DNAJC3, DnaJ homolog subfamily C member 3 in Homo sapiens (entries 1 to 241 of 966)

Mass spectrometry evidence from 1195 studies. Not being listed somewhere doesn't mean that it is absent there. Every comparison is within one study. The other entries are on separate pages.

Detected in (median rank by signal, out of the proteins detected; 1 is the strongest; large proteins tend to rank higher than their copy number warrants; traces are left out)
- retinal pigment epithelium	no. 140 of 7100 (1 study)
- iPSC-derived retinal pigment epithelium	no. 240 of 7600 (1 study)
- differentiated neural progenitor cells	no. 220 of 5900 (1 study)
- osteoblasts	no. 280 of 7100 (1 study)
- K029A cells	no. 310 of 6600 (1 study)
- tear fluid	no. 210 of 2700 (6 studies, 120 to 430)
- 2-cell embryo	no. 310 of 6100 (1 study)
- NUGC-4 cells	no. 200 of 2300 (1 study)
- germinal vesicle oocytes	no. 360 of 6000 (1 study)
- SW1463 cells	no. 470 of 8600 (1 study)
- MKN45 cells	no. 250 of 2400 (1 study)
- valve interstitial cells	no. 470 of 7600 (1 study)
- MRC-5 cells (Homo sapiens with Simian adenovirus Y25 with Severe acute respiratory syndrome coronavirus 2)	no. 420 of 5900 (1 study)
- HLE-B3 cells	no. 380 of 4600 (1 study)
- THP-1 macrophages (Homo sapiens with Vaccinia virus)	no. 480 of 7200 (1 study)
- HFFF2 cells (Homo sapiens with Human betaherpesvirus 5)	no. 500 of 6800 (1 study)
- giant cell tumor of bone cells	no. 530 of 7000 (1 study)
- tear fluid and conjunctival cells	no. 220 of 1100 (1 study)
- dentin	no. 73 of 120 (1 study)
- TT cells	no. 640 of 8100 (1 study)
- HBLAK cells	no. 360 of 2400 (1 study)
- blood serum	no. 280 of 1300 (1 study)
- N/TERT-1 keratinocytes	no. 630 of 6900 (1 study)
- NP/inner annulus fibrosus	no. 240 of 990 (1 study)
- inner annulus fibrosus	no. 240 of 970 (1 study)
- Huh7 cells (Homo sapiens with MERS coronavirus)	no. 640 of 6900 (1 study)
- fibroblasts (Homo sapiens with Human betaherpesvirus 5)	no. 650 of 6900 (1 study)
- urothelial cells	no. 680 of 7500 (1 study)
- urothelial cells (Homo sapiens with BK polyomavirus)	no. 690 of 7500 (1 study)
- oocytes	no. 350 of 1900 (1 study)
- SU.86.86 cells	no. 720 of 7900 (1 study)
- iPSC-derived astrocytes (Homo sapiens with JC polyomavirus)	no. 700 of 7600 (1 study)
- mammary epithelial and breast cancer cell lines	no. 530 of 4300 (1 study)
- kidney tubular epithelial cells	no. 790 of 9200 (1 study)
- head and neck squamous cell carcinoma tumor	no. 800 of 9200 (1 study)
- pancreatic neuroendocrine neoplasm	no. 700 of 7000 (1 study)
- fibroblasts (Homo sapiens with human cytomegalovirus)	no. 680 of 6600 (1 study)
- OKF6/TERT1 cells	no. 540 of 4100 (1 study)
- liver spheroids	no. 510 of 3700 (2 studies, 510 to 520)
- nucleus pulposus	no. 250 of 830 (1 study)
- blood outgrowth endothelial cells	no. 800 of 8300 (1 study)
- pleura	no. 660 of 5500 (1 study)
- HepAD38 cells	no. 600 of 4400 (1 study)
- SaOS-2 cells	no. 660 of 5400 (2 studies, 490 to 830)
- bone marrow stromal stem cells	no. 550 of 3700 (1 study)
- GSC456 glioblastoma stem cells	no. 760 of 7000 (1 study)
- U1 cells (Homo sapiens with Human immunodeficiency virus 1)	no. 740 of 6400 (1 study)
- HFFF-TERT fibroblasts (Homo sapiens with Human betaherpesvirus 5)	no. 770 of 7000 (2 studies, 500 to 1000)
- blastocyst	no. 700 of 5800 (1 study)
- astrocytes (Homo sapiens with Human immunodeficiency virus 1 with Severe acute respiratory syndrome coronavirus 2)	no. 690 of 5600 (1 study)
- mesangial cells	no. 770 of 6800 (1 study)
- cardiac endothelial cells	no. 860 of 8400 (1 study)
- osteosarcoma cells	no. 790 of 7100 (1 study)
- proximal tubular epithelial cells	no. 750 of 6400 (1 study)
- Huh7 cells (Homo sapiens with Severe acute respiratory syndrome coronavirus 2)	no. 740 of 5900 (2 studies, 610 to 880)
- liver endothelial cells	no. 890 of 8400 (1 study)
- astrocytes (Homo sapiens with Severe acute respiratory syndrome coronavirus 2)	no. 730 of 5600 (1 study)
- Mono-Mac-6 cells	no. 760 of 6000 (1 study)
- pancreatic duct-like organoids	no. 710 of 5200 (2 studies, 430 to 980)
- SiHa cells (Homo sapiens with Human papillomavirus type 16)	no. 620 of 3900 (1 study)
- bone marrow plasma cells	no. 690 of 4900 (2 studies, 400 to 990)
- KMS-34 cells	no. 680 of 4700 (1 study)
- Hep3B2.1-7 cells	no. 800 of 6600 (1 study)
- Huh7 cells (Homo sapiens with SARS coronavirus)	no. 810 of 6500 (1 study)
- tumor-associated macrophages	no. 690 of 4700 (2 studies, 460 to 930)
- kidney endothelial cells	no. 940 of 8500 (1 study)
- iPSC-derived dopaminergic neurons	no. 960 of 8800 (1 study)
- PL-21 cells	no. 780 of 5700 (1 study)
- prostate cancer cells	no. 950 of 8400 (2 studies, 710 to 1200)
- synovial membrane	no. 870 of 7000 (1 study)
- pancreatic islets	no. 720 of 4700 (3 studies, 320 to 870)
- RC-K8 cells	no. 940 of 7800 (1 study)
- OVSAHO cells	no. 740 of 5000 (1 study)
- exocrine pancreas	no. 810 of 5800 (2 studies, 690 to 930)
- AGS cells	no. 770 of 5300 (3 studies, 720 to 1100)
- LNCaP AI cells	no. 880 of 6700 (1 study)
- GP2d cells	no. 850 of 6200 (1 study)
- myoblasts (Homo sapiens with Zika virus)	no. 620 of 3300 (1 study)
- SW1990 cells	no. 920 of 7000 (1 study)
- HL-60 cells	no. 830 of 5500 (4 studies, 700 to 1100)
- renal proximal tubular epithelial cells	no. 970 of 7500 (1 study)
- renal proximal tubular epithelial cells (Homo sapiens with BK polyomavirus)	no. 980 of 7500 (1 study)
- placenta barrier model	no. 960 of 7000 (1 study)
- pericytes	no. 930 of 6500 (1 study)
- low-density neutrophils	no. 660 of 3200 (1 study)
- midbrain organoids	no. 920 of 6300 (1 study)
- prostate cancer organoids	no. 980 of 7100 (1 study)
- lung endothelial cells	no. 1100 of 8500 (1 study)
- nasal mucosa	no. 730 of 4000 (1 study)
- brain endothelial cells	no. 1100 of 8500 (1 study)
- MM6 cells	no. 910 of 5900 (1 study)
- hepatic stellate cells	no. 940 of 6400 (1 study)
- tumor	no. 930 of 6200 (1 study)
- HUVEC	no. 950 of 6300 (6 studies, 730 to 1500)
- aortic smooth muscle cells	no. 870 of 5300 (1 study)
- pancreas	no. 720 of 3600 (6 studies, 380 to 1100)
- aortic endothelial cells	no. 960 of 6100 (2 studies, 870 to 1000)
- cholangiocytes	no. 1100 of 7500 (1 study)
- SNU-387 cells	no. 970 of 6300 (2 studies, 710 to 1200)
- semen	no. 430 of 1300 (2 studies, 320 to 550)
- HFFF-TERT fibroblasts	no. 1000 of 6900 (2 studies, 890 to 1100)
- WM239A cells	no. 1000 of 7200 (1 study)
- BT-549 cells	no. 950 of 5900 (4 studies, 640 to 2000)
- microglia	no. 1100 of 7200 (1 study)
- KM12L4a cells	no. 940 of 5600 (1 study)
- dermal lymphatic endothelial cells	no. 850 of 4600 (1 study)
- HFFF-TERT fibroblasts (Homo sapiens with human cytomegalovirus)	no. 960 of 5800 (1 study)
- SCC-25 cells	no. 720 of 3300 (1 study)
- carotid atherosclerotic plaque	no. 840 of 4400 (1 study)
- hTERT-BJ-5ta fibroblasts	no. 610 of 2300 (1 study)
- intestinal organoid monolayers (Homo sapiens with microbial community)	no. 1000 of 6300 (1 study)
- metastatic pancreatic ductal adenocarcinoma tumor	no. 1100 of 7000 (1 study)
- blood platelets	no. 650 of 2600 (4 studies, 490 to 850)
- MM.1S cells	no. 970 of 5600 (8 studies, middle half 420 to 1300)
- 3D bone model	no. 750 of 3300 (1 study)
- HFFF-TERT fibroblasts (Homo sapiens with Vaccinia virus)	no. 1100 of 6900 (2 studies, 920 to 1200)
- SW480 and SW620 cells	no. 790 of 3700 (1 study)
- BT-20 cells	no. 1200 of 8100 (1 study)
- KYSE-270 cells	no. 1200 of 8300 (1 study)
- testis	no. 990 of 5700 (1 study)
- HFFF2 cells	no. 1100 of 6700 (1 study)
- OE19 cells	no. 750 of 3200 (1 study)
- iPSC-derived cardioids	no. 900 of 4600 (1 study)
- N/TERT keratinocytes	no. 920 of 4700 (1 study)
- pancreatic tumor	no. 1200 of 7600 (3 studies, 940 to 1300)
- monocyte-derived macrophages	no. 890 of 4300 (9 studies, middle half 860 to 970)
- bile duct	no. 920 of 4600 (1 study)
- colon goblet cells	no. 1100 of 6800 (1 study)
- cultured breast cell line	no. 1100 of 6900 (1 study)
- NCI-H1568 cells	no. 1200 of 7200 (1 study)
- pericytes (Homo sapiens with Severe acute respiratory syndrome coronavirus 2)	no. 1100 of 6500 (1 study)
- bone marrow mesenchymal stem cells	no. 880 of 4000 (3 studies, 290 to 1100)
- astrocytes	no. 960 of 4800 (2 studies, 650 to 1300)
- LM2 cells	no. 1200 of 7400 (1 study)
- OMM2.3 cells	no. 800 of 3300 (1 study)
- pancreatic tumor epithelium	no. 790 of 3200 (1 study)
- mesenchymal stem cells	no. 970 of 4800 (4 studies, 450 to 1100)
- granulosa cells	no. 890 of 4000 (4 studies, 720 to 950)
- LS1034 cells	no. 1200 of 7900 (1 study)
- umbilical vein endothelial cells	no. 1000 of 5400 (5 studies, 690 to 2600)
- iPSC-derived astrocytes	no. 1200 of 6800 (4 studies, 840 to 1500)
- adipose-derived stem cells	no. 780 of 3100 (1 study)
- KM12 cells	no. 1100 of 5500 (2 studies, 920 to 1200)
- MCF10A cells	no. 1100 of 5600 (9 studies, middle half 980 to 1700)
- outer annulus fibrosus	no. 560 of 1500 (1 study)
- Huh7 cells	no. 1200 of 7200 (11 studies, middle half 1000 to 1500)
- SNU-C5 cells (Homo sapiens with Escherichia coli)	no. 1400 of 9100 (1 study)
- TEX cells	no. 1200 of 6800 (1 study)
- circulating osteoprogenitor cells	no. 770 of 2900 (1 study)
- SK-N-SH cells (Homo sapiens with Severe acute respiratory syndrome coronavirus 2)	no. 980 of 4600 (1 study)
- JHOC-5 cells	no. 1200 of 6900 (2 studies, 1000 to 1400)
- iPSC-derived endothelial cells	no. 1200 of 6700 (1 study)
- ABC-1 cells	no. 840 of 3300 (1 study)
- liver sinusoidal endothelial cells	no. 1200 of 6800 (1 study)
- epidermal keratinocytes	no. 680 of 2100 (2 studies, 480 to 870)
- pericytes (Homo sapiens with Human immunodeficiency virus 1 with Severe acute respiratory syndrome coronavirus 2)	no. 1200 of 6500 (1 study)
- luminal progenitor cells	no. 1100 of 5800 (1 study)
- intestinal epithelial cell monolayers	no. 1100 of 5500 (1 study)
- trophoblast stem cells	no. 1100 of 5200 (2 studies, 900 to 1200)
- SNU-C5 cells	no. 1300 of 8000 (1 study)
- RPMI-8226 cells	no. 1200 of 6200 (2 studies)
- placenta	no. 600 of 1600 (3 studies, 320 to 1500)
- cardiac organoids	no. 1100 of 5000 (2 studies, 660 to 1500)
- T24 cells	no. 1000 of 4400 (4 studies, 840 to 2400)
- MOLM-13 cells	no. 1200 of 5800 (3 studies, 770 to 1200)
- ARPE-19 cells	no. 1200 of 6600 (2 studies, 820 to 1600)
- macrophages	no. 920 of 3600 (2 studies, 820 to 1000)
- HaCaT cells (Homo sapiens with Human alphaherpesvirus 1)	no. 1200 of 5800 (1 study)
- pancreatic β-like cell spheroids	no. 750 of 2400 (1 study)
- UPMM2 cells	no. 840 of 3000 (1 study)
- gastric cancer cell lines	no. 1300 of 7500 (1 study)
- colorectal cancer organoids	no. 1200 of 6200 (3 studies, 580 to 1700)
- gingival epithelial cells	no. 520 of 1100 (1 study)
- iPSC-derived neural cells	no. 1400 of 8300 (1 study)
- THP-1 macrophages	no. 980 of 4000 (10 studies, middle half 920 to 1100)
- endothelial colony forming cells	no. 1400 of 8300 (1 study)
- SK-MEL-28 cells	no. 1600 of 11000 (1 study)
- cancer-associated fibroblasts	no. 1300 of 6700 (2 studies, 940 to 1600)
- ovarian clear cell carcinoma cells	no. 1200 of 6100 (1 study)
- coronary artery endothelial cells	no. 980 of 3900 (4 studies, 880 to 1300)
- HepG2 cells	no. 1200 of 5800 (21 studies, middle half 940 to 1400)
- TIG-3 cells	no. 1300 of 6700 (1 study)
- primary hepatocytes	no. 1200 of 5400 (2 studies, 960 to 1400)
- A549 cells (Homo sapiens with Simian adenovirus Y25 with Severe acute respiratory syndrome coronavirus 2)	no. 1300 of 6400 (1 study)
- hTERT RPE-1 cells	no. 1300 of 7100 (3 studies, 1100 to 1700)
- PLB-985 cells	no. 1200 of 5900 (1 study)
- KBM-7 cells	no. 1400 of 7500 (1 study)
- KM12C cells	no. 1300 of 6800 (1 study)
- internal thoracic artery endothelial cells	no. 880 of 3000 (1 study)
- bronchial epithelial cells (Homo sapiens with Severe acute respiratory syndrome coronavirus 2)	no. 1200 of 5400 (1 study)
- iPSC-derived microglia	no. 1100 of 4800 (4 studies, 990 to 2000)
- H441 cells	no. 1400 of 7600 (3 studies, 890 to 1800)
- choroid plexus organoids	no. 1300 of 6300 (1 study)
- SCC13 cells	no. 1100 of 4400 (1 study)
- aqueous humor	no. 630 of 1500 (2 studies, 420 to 850)
- nasal epithelium ALI culture (Homo sapiens with Severe acute respiratory syndrome coronavirus 2)	no. 1100 of 4300 (1 study)
- fibroblasts	no. 1300 of 6800 (5 studies, 740 to 1500)
- RT-112 cells	no. 830 of 2600 (2 studies, 480 to 1200)
- NB1 cells	no. 1500 of 8300 (2 studies, 1300 to 1700)
- bronchial epithelial cells (Homo sapiens with Severe acute respiratory syndrome-related coronavirus)	no. 1200 of 5400 (1 study)
- MCF7 and T47D cells	no. 1400 of 7400 (1 study)
- nasal epithelium ALI culture	no. 1100 of 4300 (1 study)
- SCaBER cells	no. 1200 of 5400 (1 study)
- Hs 578T cells	no. 1200 of 5600 (2 studies, 900 to 1600)
- SW620 cells	no. 1400 of 6700 (4 studies, 940 to 2200)
- brain microvascular endothelial cells	no. 1200 of 4900 (5 studies, 1000 to 1400)
- stem cell-derived cardiomyocyte aggregates	no. 1000 of 4000 (1 study)
- LS180 cells	no. 1700 of 11000 (1 study)
- H4 cells	no. 1200 of 5100 (1 study)
- dermal fibroblasts	no. 1200 of 5300 (10 studies, middle half 1000 to 1700)
- SK-BR-3 cells	no. 1300 of 5700 (2 studies, 950 to 1600)
- Capan-2 cells	no. 830 of 2400 (3 studies, 800 to 1100)
- cardiac fibroblasts	no. 960 of 3200 (2 studies, 900 to 1000)
- myospheres	no. 840 of 2500 (1 study)
- RMG-1 cells	no. 860 of 2500 (1 study)
- THP-1 cells	no. 1200 of 4600 (18 studies, middle half 870 to 1400)
- WI-38 cells	no. 860 of 2500 (1 study)
- IMR-90 cells	no. 1500 of 7500 (1 study)
- UPMM3 cells	no. 970 of 3200 (1 study)
- endothelial cells	no. 880 of 2700 (2 studies, 600 to 1200)
- mature monocyte-derived dendritic cells	no. 1100 of 3800 (1 study)
- VL-17A cells	no. 1300 of 6100 (1 study)
- MKN cells	no. 810 of 2200 (1 study)
- MNT-1 cells	no. 1300 of 5800 (2 studies, 1200 to 1400)
- Mast97 cells	no. 1600 of 8700 (1 study)
- temporal artery	no. 1100 of 4200 (1 study)
- DKFZ-BT66 cells	no. 1300 of 5700 (1 study)
- BJ-5ta cells	no. 1400 of 6400 (1 study)
- ML-2 cells	no. 1300 of 5800 (1 study)
- cultured adipocytes	no. 1400 of 6000 (1 study)
- HT-29 cells	no. 1500 of 7500 (5 studies, 640 to 1800)
- peripheral blood mononuclear cells	no. 1400 of 6300 (3 studies, 1000 to 2400)
- cancer cell lines	no. 1500 of 6900 (2 studies, 970 to 2000)
- bladder cancer cell lines	no. 1200 of 4900 (1 study)
- H226 cells	no. 1000 of 3100 (1 study)
- fibroblasts (Homo sapiens with Murine respirovirus)	no. 1500 of 7300 (1 study)
- HFF-1 cells (Homo sapiens with Human betaherpesvirus 5)	no. 1300 of 5100 (1 study)
- 293T cells	no. 1600 of 7600 (1 study)
- liver metastasis	no. 1500 of 7000 (1 study)
- LM3 cells	no. 1300 of 5300 (1 study)
- OECM-1 cells	no. 1500 of 6700 (1 study)